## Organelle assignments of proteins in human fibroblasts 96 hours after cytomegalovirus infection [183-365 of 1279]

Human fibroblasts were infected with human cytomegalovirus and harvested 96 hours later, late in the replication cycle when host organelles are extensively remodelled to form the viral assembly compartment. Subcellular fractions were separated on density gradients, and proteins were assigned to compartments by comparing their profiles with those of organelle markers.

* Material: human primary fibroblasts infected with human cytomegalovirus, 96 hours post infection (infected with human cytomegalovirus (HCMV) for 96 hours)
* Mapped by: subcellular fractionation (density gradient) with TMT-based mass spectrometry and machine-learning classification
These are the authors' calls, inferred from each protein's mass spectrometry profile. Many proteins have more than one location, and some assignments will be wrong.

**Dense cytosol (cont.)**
{"Gene name": "CSNK2B", "Accession": "P67870", "Name": "Casein kinase II subunit beta", "Note": "UniProt's location: nucleus"}
{"Gene name": "DARS1", "Accession": "P14868", "Name": "Aspartate--tRNA ligase, cytoplasmic", "Note": ""}
{"Gene name": "DNAJB2", "Accession": "P25686", "Name": "DnaJ homolog subfamily B member 2", "Note": ""}
{"Gene name": "DNM2", "Accession": "P50570", "Name": "Dynamin-2", "Note": ""}
{"Gene name": "DPYSL2", "Accession": "Q16555", "Name": "Dihydropyrimidinase-related protein 2", "Note": ""}
{"Gene name": "EEF1A1", "Accession": "P68104", "Name": "Elongation factor 1-alpha 1", "Note": ""}
{"Gene name": "EFHD2", "Accession": "Q96C19", "Name": "EF-hand domain-containing protein D2", "Note": "UniProt's location: membrane raft"}
{"Gene name": "EIF3B", "Accession": "P55884", "Name": "Eukaryotic translation initiation factor 3 subunit B", "Note": ""}
{"Gene name": "EIF4G1", "Accession": "Q04637", "Name": "Eukaryotic translation initiation factor 4 gamma 1", "Note": ""}
{"Gene name": "EMD", "Accession": "P50402", "Name": "Emerin", "Note": "UniProt's location: nucleus"}
{"Gene name": "FASN", "Accession": "P49327", "Name": "Fatty acid synthase", "Note": ""}
{"Gene name": "FHL2", "Accession": "Q14192", "Name": "Four and a half LIM domains protein 2", "Note": ""}
{"Gene name": "GET3", "Accession": "O43681", "Name": "ATPase GET3", "Note": ""}
{"Gene name": "GSTP1", "Accession": "P09211", "Name": "Glutathione S-transferase P", "Note": ""}
{"Gene name": "HDLBP", "Accession": "Q00341", "Name": "Vigilin", "Note": ""}
{"Gene name": "HK1", "Accession": "P19367", "Name": "Hexokinase-1", "Note": ""}
{"Gene name": "HNRNPD", "Accession": "Q14103", "Name": "Heterogeneous nuclear ribonucleoprotein D0", "Note": ""}
{"Gene name": "HSPB1", "Accession": "P04792", "Name": "Heat shock protein beta-1", "Note": ""}
{"Gene name": "HSPH1", "Accession": "Q92598", "Name": "Heat shock protein 105 kDa", "Note": ""}
{"Gene name": "HTRA1", "Accession": "Q92743", "Name": "Serine protease HTRA1", "Note": ""}
{"Gene name": "IFIT1", "Accession": "P09914", "Name": "Antiviral innate immune response effector IFIT1", "Note": ""}
{"Gene name": "IFIT2", "Accession": "P09913", "Name": "Interferon-induced protein with tetratricopeptide repeats 2", "Note": ""}
{"Gene name": "IMPDH2", "Accession": "P12268", "Name": "Inosine-5'-monophosphate dehydrogenase 2", "Note": ""}
{"Gene name": "MAP2K2", "Accession": "P36507", "Name": "Dual specificity mitogen-activated protein kinase kinase 2", "Note": ""}
{"Gene name": "MFSD10", "Accession": "Q14728", "Name": "Major facilitator superfamily domain-containing protein 10", "Note": "UniProt's location: nucleus and cell membrane"}
{"Gene name": "MGST1", "Accession": "P10620", "Name": "Microsomal glutathione S-transferase 1", "Note": "UniProt's location: endoplasmic reticulum and mitochondrion"}
{"Gene name": "MYLK", "Accession": "Q15746", "Name": "Myosin light chain kinase, smooth muscle", "Note": ""}
{"Gene name": "NAA15", "Accession": "Q9BXJ9", "Name": "N-alpha-acetyltransferase 15, NatA auxiliary subunit", "Note": ""}
{"Gene name": "NARS1", "Accession": "O43776", "Name": "Asparagine--tRNA ligase, cytoplasmic", "Note": ""}
{"Gene name": "NME2", "Accession": "P22392", "Name": "Nucleoside diphosphate kinase B", "Note": ""}
{"Gene name": "NPM1", "Accession": "P06748", "Name": "Nucleophosmin", "Note": ""}
{"Gene name": "OTUB1", "Accession": "Q96FW1", "Name": "Ubiquitin thioesterase OTUB1", "Note": ""}
{"Gene name": "PALLD", "Accession": "Q8WX93", "Name": "Palladin", "Note": ""}
{"Gene name": "PDLIM4", "Accession": "P50479", "Name": "PDZ and LIM domain protein 4", "Note": ""}
{"Gene name": "PDLIM5", "Accession": "Q96HC4", "Name": "PDZ and LIM domain protein 5", "Note": ""}
{"Gene name": "PDLIM7", "Accession": "Q9NR12", "Name": "PDZ and LIM domain protein 7", "Note": ""}
{"Gene name": "PEF1", "Accession": "Q9UBV8", "Name": "Peflin", "Note": ""}
{"Gene name": "PFKL", "Accession": "P17858", "Name": "ATP-dependent 6-phosphofructokinase, liver type", "Note": ""}
{"Gene name": "PFKP", "Accession": "Q01813", "Name": "ATP-dependent 6-phosphofructokinase, platelet type", "Note": ""}
{"Gene name": "PGM3", "Accession": "O95394", "Name": "Phosphoacetylglucosamine mutase", "Note": ""}
{"Gene name": "PKM", "Accession": "P14618", "Name": "Pyruvate kinase PKM", "Note": ""}
{"Gene name": "PLAT", "Accession": "P00750", "Name": "Tissue-type plasminogen activator", "Note": "UniProt's location: secreted and extracellular space"}
{"Gene name": "PSMC2", "Accession": "P35998", "Name": "26S proteasome regulatory subunit 7", "Note": ""}
{"Gene name": "PSMC3", "Accession": "P17980", "Name": "26S proteasome regulatory subunit 6A", "Note": ""}
{"Gene name": "PSMC4", "Accession": "P43686", "Name": "26S proteasome regulatory subunit 6B", "Note": ""}
{"Gene name": "PSMD12", "Accession": "O00232", "Name": "26S proteasome non-ATPase regulatory subunit 12", "Note": ""}
{"Gene name": "PSMD13", "Accession": "Q9UNM6", "Name": "26S proteasome non-ATPase regulatory subunit 13", "Note": ""}
{"Gene name": "PTGS2", "Accession": "P35354", "Name": "Prostaglandin G/H synthase 2", "Note": "UniProt's location: microsome membrane and endoplasmic reticulum"}
{"Gene name": "PYGB", "Accession": "P11216", "Name": "Glycogen phosphorylase, brain form", "Note": ""}
{"Gene name": "RAB11FIP1", "Accession": "Q6WKZ4", "Name": "Rab11 family-interacting protein 1", "Note": ""}
{"Gene name": "RACK1", "Accession": "P63244", "Name": "Small ribosomal subunit protein RACK1", "Note": ""}
{"Gene name": "RHEB", "Accession": "Q15382", "Name": "GTP-binding protein Rheb", "Note": ""}
{"Gene name": "RNH1", "Accession": "P13489", "Name": "Ribonuclease inhibitor", "Note": ""}
{"Gene name": "RPL13", "Accession": "P26373", "Name": "Large ribosomal subunit protein eL13", "Note": ""}
{"Gene name": "RPL21", "Accession": "P46778", "Name": "Large ribosomal subunit protein eL21", "Note": ""}
{"Gene name": "RPL23", "Accession": "P62829", "Name": "Large ribosomal subunit protein uL14", "Note": ""}
{"Gene name": "RPL28", "Accession": "P46779", "Name": "Large ribosomal subunit protein eL28", "Note": ""}
{"Gene name": "RPL35", "Accession": "P42766", "Name": "Large ribosomal subunit protein uL29", "Note": ""}
{"Gene name": "RPS11", "Accession": "P62280", "Name": "Small ribosomal subunit protein uS17", "Note": ""}
{"Gene name": "RPS12", "Accession": "P25398", "Name": "Small ribosomal subunit protein eS12", "Note": ""}
{"Gene name": "RPS2", "Accession": "P15880", "Name": "Small ribosomal subunit protein uS5", "Note": ""}
{"Gene name": "RPS20", "Accession": "P60866", "Name": "Small ribosomal subunit protein uS10", "Note": ""}
{"Gene name": "RPS24", "Accession": "P62847", "Name": "Small ribosomal subunit protein eS24", "Note": ""}
{"Gene name": "RPS6", "Accession": "P62753", "Name": "Small ribosomal subunit protein eS6", "Note": ""}
{"Gene name": "RPS7", "Accession": "P62081", "Name": "Small ribosomal subunit protein eS7", "Note": ""}
{"Gene name": "RPS8", "Accession": "P62241", "Name": "Small ribosomal subunit protein eS8", "Note": ""}
{"Gene name": "RPSA", "Accession": "P08865", "Name": "Small ribosomal subunit protein uS2", "Note": ""}
{"Gene name": "RUVBL1", "Accession": "Q9Y265", "Name": "RuvB-like 1", "Note": ""}
{"Gene name": "SCRN1", "Accession": "Q12765", "Name": "Secernin-1", "Note": ""}
{"Gene name": "SEC23A", "Accession": "Q15436", "Name": "Protein transport protein Sec23A", "Note": ""}
{"Gene name": "SRI", "Accession": "P30626", "Name": "Sorcin", "Note": ""}
{"Gene name": "SRP68", "Accession": "Q9UHB9", "Name": "Signal recognition particle subunit SRP68", "Note": ""}
{"Gene name": "STAT1", "Accession": "P42224", "Name": "Signal transducer and activator of transcription 1-alpha/beta", "Note": ""}
{"Gene name": "SUN1", "Accession": "O94901", "Name": "SUN domain-containing protein 1", "Note": "UniProt's location: nucleus"}
{"Gene name": "SUN2", "Accession": "Q9UH99", "Name": "SUN domain-containing protein 2", "Note": "UniProt's location: nucleus and endosome membrane"}
{"Gene name": "TGFB1I1", "Accession": "O43294", "Name": "Transforming growth factor beta-1-induced transcript 1 protein", "Note": ""}
{"Gene name": "TGM2", "Accession": "P21980", "Name": "Protein-glutamine gamma-glutamyltransferase 2", "Note": ""}
{"Gene name": "TNS3", "Accession": "Q68CZ2", "Name": "Tensin-3", "Note": "UniProt's location: cell junction and focal adhesion"}
{"Gene name": "TOR1AIP1", "Accession": "Q5JTV8", "Name": "Torsin-1A-interacting protein 1", "Note": "UniProt's location: nucleus"}
{"Gene name": "TUBB", "Accession": "P07437", "Name": "Tubulin beta chain", "Note": ""}
{"Gene name": "TUBB4B", "Accession": "P68371", "Name": "Tubulin beta-4B chain", "Note": ""}
{"Gene name": "TUBB6", "Accession": "Q9BUF5", "Name": "Tubulin beta-6 chain", "Note": ""}
{"Gene name": "UBA1", "Accession": "P22314", "Name": "Ubiquitin-like modifier-activating enzyme 1", "Note": ""}
{"Gene name": "UBE2D3", "Accession": "P61077", "Name": "Ubiquitin-conjugating enzyme E2 D3", "Note": "UniProt's location: cell membrane and endosome membrane"}
{"Gene name": "VARS1", "Accession": "P26640", "Name": "Valine--tRNA ligase", "Note": ""}
{"Gene name": "VPS35", "Accession": "Q96QK1", "Name": "Vacuolar protein sorting-associated protein 35", "Note": ""}
{"Gene name": "WNT5A", "Accession": "P41221", "Name": "Protein Wnt-5a", "Note": "UniProt's location: secreted and extracellular space"}
{"Gene name": "XPO1", "Accession": "O14980", "Name": "Exportin-1", "Note": ""}
{"Gene name": "YARS1", "Accession": "P54577", "Name": "Tyrosine--tRNA ligase, cytoplasmic", "Note": ""}

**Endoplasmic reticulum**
{"Gene": "ABHD12", "Accession": "Q8N2K0", "Name": "Lysophosphatidylserine lipase ABHD12", "Note": ""}
{"Gene": "ABHD16A", "Accession": "O95870", "Name": "Phosphatidylserine lipase ABHD16A", "Note": ""}
{"Gene": "ADAM10", "Accession": "O14672", "Name": "Disintegrin and metalloproteinase domain-containing protein 10", "Note": "UniProt's location: cell membrane and Golgi"}
{"Gene": "ADAM9", "Accession": "Q13443", "Name": "Disintegrin and metalloproteinase domain-containing protein 9", "Note": "UniProt's location: cell membrane and secreted"}
{"Gene": "ADPGK", "Accession": "Q9BRR6", "Name": "ADP-dependent glucokinase", "Note": "UniProt's location: secreted"}
{"Gene": "AGPAT3", "Accession": "Q9NRZ7", "Name": "1-acyl-sn-glycerol-3-phosphate acyltransferase gamma", "Note": ""}
{"Gene": "ALDH3A2", "Accession": "P51648", "Name": "Aldehyde dehydrogenase family 3 member A2", "Note": ""}
{"Gene": "ALG1", "Accession": "Q9BT22", "Name": "Chitobiosyldiphosphodolichol beta-mannosyltransferase", "Note": ""}
{"Gene": "ALG2", "Accession": "Q9H553", "Name": "Alpha-1,3/1,6-mannosyltransferase ALG2", "Note": ""}
{"Gene": "ANGPTL2", "Accession": "Q9UKU9", "Name": "Angiopoietin-related protein 2", "Note": "UniProt's location: secreted"}
{"Gene": "ANO10", "Accession": "Q9NW15", "Name": "Anoctamin-10", "Note": "UniProt's location: cell membrane"}
{"Gene": "AP1M1", "Accession": "Q9BXS5", "Name": "AP-1 complex subunit mu-1", "Note": "UniProt's location: Golgi and cytoplasmic vesicle"}
{"Gene": "APH1A", "Accession": "Q96BI3", "Name": "Gamma-secretase subunit APH-1A", "Note": ""}
{"Gene": "APMAP", "Accession": "Q9HDC9", "Name": "Adipocyte plasma membrane-associated protein", "Note": ""}
{"Gene": "APOE", "Accession": "P02649", "Name": "Apolipoprotein E", "Note": "UniProt's location: secreted and extracellular space"}
{"Gene": "ASPH", "Accession": "Q12797", "Name": "Aspartyl/asparaginyl beta-hydroxylase", "Note": ""}
{"Gene": "ATL3", "Accession": "Q6DD88", "Name": "Atlastin-3", "Note": ""}
{"Gene": "ATP13A1", "Accession": "Q9HD20", "Name": "Endoplasmic reticulum transmembrane helix translocase", "Note": ""}
{"Gene": "ATP6AP2", "Accession": "O75787", "Name": "Renin receptor", "Note": ""}
{"Gene": "ATP6V0A2", "Accession": "Q9Y487", "Name": "V-type proton ATPase 116 kDa subunit a 2", "Note": "UniProt's location: cell membrane and endosome membrane"}
{"Gene": "ATP6V1F", "Accession": "Q16864", "Name": "V-type proton ATPase subunit F", "Note": "UniProt's location: cytoplasmic vesicle and secretory vesicle"}
{"Gene": "AUP1", "Accession": "Q9Y679", "Name": "Lipid droplet-regulating VLDL assembly factor AUP1", "Note": ""}
{"Gene": "B3GALT6", "Accession": "Q96L58", "Name": "Beta-1,3-galactosyltransferase 6", "Note": "UniProt's location: Golgi"}
{"Gene": "CALR", "Accession": "P27797", "Name": "Calreticulin", "Note": ""}
{"Gene": "CANX", "Accession": "P27824", "Name": "Calnexin", "Note": ""}
{"Gene": "CCPG1", "Accession": "Q9ULG6", "Name": "Cell cycle progression protein 1", "Note": "UniProt's location: cytoplasmic granule membrane"}
{"Gene": "CDIPT", "Accession": "O14735", "Name": "CDP-diacylglycerol--inositol 3-phosphatidyltransferase", "Note": ""}
{"Gene": "CES2", "Accession": "O00748", "Name": "Cocaine esterase", "Note": ""}
{"Gene": "CHID1", "Accession": "Q9BWS9", "Name": "Chitinase domain-containing protein 1", "Note": "UniProt's location: secreted and lysosome"}
{"Gene": "CHPF2", "Accession": "Q9P2E5", "Name": "Chondroitin sulfate glucuronyltransferase", "Note": "UniProt's location: Golgi"}
{"Gene": "CISD2", "Accession": "Q8N5K1", "Name": "CDGSH iron-sulfur domain-containing protein 2", "Note": ""}
{"Gene": "CLCC1", "Accession": "Q96S66", "Name": "Chloride channel CLIC-like protein 1", "Note": ""}
{"Gene": "CLPTM1L", "Accession": "Q96KA5", "Name": "Lipid scramblase CLPTM1L", "Note": ""}
{"Gene": "CNPY2", "Accession": "Q9Y2B0", "Name": "Protein canopy homolog 2", "Note": ""}
{"Gene": "CNPY3", "Accession": "Q9BT09", "Name": "Protein canopy homolog 3", "Note": ""}
{"Gene": "CNPY4", "Accession": "Q8N129", "Name": "Protein canopy homolog 4", "Note": "UniProt's location: secreted"}
{"Gene": "COL12A1", "Accession": "Q99715", "Name": "Collagen alpha-1(XII) chain", "Note": "UniProt's location: secreted and extracellular space"}
{"Gene": "COL1A1", "Accession": "P02452", "Name": "Collagen alpha-1(I) chain", "Note": "UniProt's location: secreted and extracellular space"}
{"Gene": "COL1A2", "Accession": "P08123", "Name": "Collagen alpha-2(I) chain", "Note": "UniProt's location: secreted and extracellular space"}
{"Gene": "COL4A2", "Accession": "P08572", "Name": "Collagen alpha-2(IV) chain", "Note": "UniProt's location: secreted and extracellular space"}
{"Gene": "COL6A1", "Accession": "P12109", "Name": "Collagen alpha-1(VI) chain", "Note": "UniProt's location: secreted and extracellular space"}
{"Gene": "COL6A2", "Accession": "P12110", "Name": "Collagen alpha-2(VI) chain", "Note": "UniProt's location: secreted and extracellular space"}
{"Gene": "COL6A3", "Accession": "P12111", "Name": "Collagen alpha-3(VI) chain", "Note": "UniProt's location: secreted and extracellular space"}
{"Gene": "COLGALT1", "Accession": "Q8NBJ5", "Name": "Procollagen galactosyltransferase 1", "Note": ""}
{"Gene": "CRELD1", "Accession": "Q96HD1", "Name": "Protein disulfide isomerase CRELD1", "Note": ""}
{"Gene": "CRELD2", "Accession": "Q6UXH1", "Name": "Protein disulfide isomerase CRELD2", "Note": ""}
{"Gene": "CRTAP", "Accession": "O75718", "Name": "Cartilage-associated protein", "Note": "UniProt's location: secreted and extracellular space"}
{"Gene": "CST3", "Accession": "P01034", "Name": "Cystatin-C", "Note": "UniProt's location: secreted"}
{"Gene": "CYB5B", "Accession": "O43169", "Name": "Cytochrome b5 type B", "Note": "UniProt's location: mitochondrion"}
{"Gene": "CYB5R3", "Accession": "P00387", "Name": "NADH-cytochrome b5 reductase 3", "Note": ""}
{"Gene": "CYBC1", "Accession": "Q9BQA9", "Name": "Cytochrome b-245 chaperone 1", "Note": ""}
{"Gene": "CYP2S1", "Accession": "Q96SQ9", "Name": "Cytochrome P450 2S1", "Note": ""}
{"Gene": "DAD1", "Accession": "P61803", "Name": "Dolichyl-diphosphooligosaccharide--protein glycosyltransferase subunit DAD1", "Note": ""}
{"Gene": "DBI", "Accession": "P07108", "Name": "Acyl-CoA-binding protein", "Note": ""}
{"Gene": "DDOST", "Accession": "P39656", "Name": "Dolichyl-diphosphooligosaccharide--protein glycosyltransferase 48 kDa subunit", "Note": ""}
{"Gene": "DHCR7", "Accession": "Q9UBM7", "Name": "7-dehydrocholesterol reductase", "Note": ""}
{"Gene": "DHRS1", "Accession": "Q96LJ7", "Name": "Dehydrogenase/reductase SDR family member 1", "Note": ""}
{"Gene": "DHRS7", "Accession": "Q9Y394", "Name": "Dehydrogenase/reductase SDR family member 7", "Note": ""}
{"Gene": "DKK3", "Accession": "Q9UBP4", "Name": "Dickkopf-related protein 3", "Note": "UniProt's location: secreted"}
{"Gene": "DNAJB11", "Accession": "Q9UBS4", "Name": "DnaJ homolog subfamily B member 11", "Note": ""}
{"Gene": "DNAJB12", "Accession": "Q9NXW2", "Name": "DnaJ homolog subfamily B member 12", "Note": ""}
{"Gene": "DNAJC1", "Accession": "Q96KC8", "Name": "DnaJ homolog subfamily C member 1", "Note": ""}
{"Gene": "DNAJC10", "Accession": "Q8IXB1", "Name": "DnaJ homolog subfamily C member 10", "Note": ""}
{"Gene": "DNAJC3", "Accession": "Q13217", "Name": "DnaJ homolog subfamily C member 3", "Note": ""}
{"Gene": "DPAGT1", "Accession": "Q9H3H5", "Name": "UDP-N-acetylglucosamine--dolichyl-phosphate N-acetylglucosaminephosphotransferase", "Note": ""}
{"Gene": "DPM1", "Accession": "O60762", "Name": "Dolichol-phosphate mannosyltransferase subunit 1", "Note": ""}
{"Gene": "DPM3", "Accession": "Q9P2X0", "Name": "Dolichol-phosphate mannosyltransferase subunit 3", "Note": ""}
{"Gene": "ECM1", "Accession": "Q16610", "Name": "Extracellular matrix protein 1", "Note": "UniProt's location: secreted and extracellular space"}
{"Gene": "EDEM3", "Accession": "Q9BZQ6", "Name": "ER degradation-enhancing alpha-mannosidase-like protein 3", "Note": ""}
{"Gene": "ELMOD2", "Accession": "Q8IZ81", "Name": "ELMO domain-containing protein 2", "Note": ""}
{"Gene": "EMC1", "Accession": "Q8N766", "Name": "ER membrane protein complex subunit 1", "Note": ""}
{"Gene": "EMC10", "Accession": "Q5UCC4", "Name": "ER membrane protein complex subunit 10", "Note": ""}
{"Gene": "EMC2", "Accession": "Q15006", "Name": "ER membrane protein complex subunit 2", "Note": ""}
{"Gene": "EMC6", "Accession": "Q9BV81", "Name": "ER membrane protein complex subunit 6", "Note": ""}
{"Gene": "EMC7", "Accession": "Q9NPA0", "Name": "Endoplasmic reticulum membrane protein complex subunit 7", "Note": ""}
{"Gene": "EMILIN1", "Accession": "Q9Y6C2", "Name": "EMILIN-1", "Note": "UniProt's location: secreted and extracellular space"}
{"Gene": "EOGT", "Accession": "Q5NDL2", "Name": "EGF domain-specific O-linked N-acetylglucosamine transferase", "Note": ""}
{"Gene": "EPHX1", "Accession": "P07099", "Name": "Epoxide hydrolase 1", "Note": ""}
{"Gene": "ERAP1", "Accession": "Q9NZ08", "Name": "Endoplasmic reticulum aminopeptidase 1", "Note": ""}
{"Gene": "ERGIC2", "Accession": "Q96RQ1", "Name": "Endoplasmic reticulum-Golgi intermediate compartment protein 2", "Note": ""}
{"Gene": "ERGIC3", "Accession": "Q9Y282", "Name": "Endoplasmic reticulum-Golgi intermediate compartment protein 3", "Note": ""}
{"Gene": "ERLEC1", "Accession": "Q96DZ1", "Name": "Endoplasmic reticulum lectin 1", "Note": ""}
{"Gene": "ERLIN1", "Accession": "O75477", "Name": "Erlin-1", "Note": ""}
{"Gene": "ERLIN2", "Accession": "O94905", "Name": "Erlin-2", "Note": ""}
{"Gene": "ERMP1", "Accession": "Q7Z2K6", "Name": "Endoplasmic reticulum metallopeptidase 1", "Note": ""}
{"Gene": "ERO1A", "Accession": "Q96HE7", "Name": "ERO1-like protein alpha", "Note": ""}
{"Gene": "ERP29", "Accession": "P30040", "Name": "Endoplasmic reticulum resident protein 29", "Note": ""}
{"Gene": "ERP44", "Accession": "Q9BS26", "Name": "Endoplasmic reticulum resident protein 44", "Note": ""}
{"Gene": "ESYT2", "Accession": "A0FGR8", "Name": "Extended synaptotagmin-2", "Note": ""}
{"Gene": "FAF2", "Accession": "Q96CS3", "Name": "FAS-associated factor 2", "Note": ""}
{"Gene": "FAM20B", "Accession": "O75063", "Name": "Glycosaminoglycan xylosylkinase", "Note": "UniProt's location: Golgi"}
{"Gene": "FAT1", "Accession": "Q14517", "Name": "Protocadherin Fat 1", "Note": "UniProt's location: cell membrane and nucleus"}
{"Gene": "FBLN5", "Accession": "Q9UBX5", "Name": "Fibulin-5", "Note": "UniProt's location: secreted and extracellular space"}
{"Gene": "FBN1", "Accession": "P35555", "Name": "Fibrillin-1", "Note": "UniProt's location: secreted and extracellular space"}